# Hordeum vulgare Uncharacterized protein (A0A287H7K0)

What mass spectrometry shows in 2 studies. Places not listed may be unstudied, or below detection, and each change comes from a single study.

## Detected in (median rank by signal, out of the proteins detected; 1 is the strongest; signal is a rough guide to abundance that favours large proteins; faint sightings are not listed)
- root [rank 73 of 1900 (1 study)]
- shoot [rank 100 of 1800 (1 study)]
- root tip [rank 1000 of 3900 (1 study)]

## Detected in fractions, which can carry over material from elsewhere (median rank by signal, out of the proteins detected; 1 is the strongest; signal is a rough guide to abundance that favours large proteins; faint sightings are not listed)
- root tip, chromosome-depleted fraction [rank 920 of 4200 (1 study)]